== Staphylococcus aureus pyrB (Aspartate carbamoyltransferase catalytic subunit) ==

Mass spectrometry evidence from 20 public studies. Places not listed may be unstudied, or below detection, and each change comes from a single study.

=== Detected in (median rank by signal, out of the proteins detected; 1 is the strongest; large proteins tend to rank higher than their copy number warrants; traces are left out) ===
• cultured cells [rank 400 of 1400 (17 studies, middle half 290 to 540)]

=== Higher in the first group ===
• ciprofloxacin-sensitive Staphylococcus aureus (strain NCTC 8325 background); A549 cell infection environment vs TSB medium: 2.2-fold (n=3)
• ciprofloxacin-resistant Staphylococcus aureus (strain NCTC 8325 background) vs ciprofloxacin-sensitive Staphylococcus aureus (strain NCTC 8325 background); ciprofloxacin-resistant vs ciprofloxacin-sensitive strain, both in TSB medium: 2.3-fold (n=3)
• Staphylococcus aureus USA300 JE2 strains grown in Mueller-Hinton broth; monensin-resistant mutant 2 vs susceptible parent strain: 1.7-fold (n=2)
• Staphylococcus aureus USA300 JE2 strains grown in Mueller-Hinton broth; monensin-resistant mutant 3 vs susceptible parent strain: 1.6-fold (n=2)
• Staphylococcus aureus USA300 JE2 strains grown in Mueller-Hinton broth; monensin-resistant mutant 4 vs susceptible parent strain: 1.9-fold (n=2)
• Staphylococcus aureus NCTC 8325 bacteria adhered to 3D-printed Ti-6Al-4V ELI surfaces for 8 h; TiO2 nanotube surface vs plain 3D-printed titanium surface: 3.9-fold (n=3)

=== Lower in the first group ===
• Staphylococcus aureus strain BPH2819 cultured cells; pooled human serum (2 h) vs RPMI 1640 medium (2 h): 1.5-fold (n=6)
• Staphylococcus aureus Newman cells recovered from titanium discs after 24 h; nanopillar surface NW-850-5 vs smooth titanium control surface: 3.1-fold (n=3)
• S. aureus Newman cultured in TSB; crizotinib (0.5x MIC, 2 h) vs untreated: 3.5-fold (n=3)
• ciprofloxacin-resistant Staphylococcus aureus (strain NCTC 8325 background); A549 cell infection environment vs TSB medium: 1.5-fold (n=3)
• Staphylococcus aureus NCTC 8325 cultures in exponential growth phase; 3.13 µM I16 vs DMSO, exponential phase: 3.1-fold (n=3)
• Staphylococcus aureus USA300 LAC wild-type cells grown in TSB; 500 µM 2,2-dipyridyl (6 h) vs untreated: 4.3-fold (n=3)
• Staphylococcus aureus USA300 Lac (JE2) cells; 6 µM L15 (5 h) vs DMSO: 1.7-fold (n=4)
• secreted proteins from Staphylococcus aureus USA300 LAC cultures grown in TSB; 6 h vs 3 h of growth: 4-fold (n=4)
• Staphylococcus aureus JE2 (MRSA) cultures grown on agar; growth in milk vs growth on BHI: 3.1-fold (n=5)
• Staphylococcus aureus JE2 (MRSA) cultures grown on agar; growth in milk vs growth on bovine serum: 2-fold (n=5)

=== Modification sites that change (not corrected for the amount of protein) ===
• S269 phosphorylation (Q2FZ75): Staphylococcus aureus NCTC 8325 cells; acidic pH 5.5 vs pH 7.4, wild type: 2.1-fold lower (n=4)